## CL 18:2_18:2_18:2_22:6

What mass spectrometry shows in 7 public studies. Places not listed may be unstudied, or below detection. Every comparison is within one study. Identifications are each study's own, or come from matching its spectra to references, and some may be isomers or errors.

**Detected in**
liver (Mus musculus): 4 studies
kidney (Mus musculus): 2 studies
blood plasma (Homo sapiens): 1 study
brown adipose tissue (Mus musculus): 1 study
eye (Mus musculus): 1 study
skeletal muscle (Mus musculus): 1 study
small intestine (Mus musculus): 1 study
heart (Mus musculus): 1 study

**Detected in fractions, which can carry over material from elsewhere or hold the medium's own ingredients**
heart, mitochondria (Mus musculus): 1 study

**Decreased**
R92W-TnT mutant vs control — hearts of mice — 3.7x (n=8)
Fads2 knockout vs wild type — liver of 8-10 week old male C57BL/6J mice — 2.2x (n=3)
Fads2 knockout vs wild type — skeletal muscle of 8-10 week old male C57BL/6J mice — 1.9x (n=3)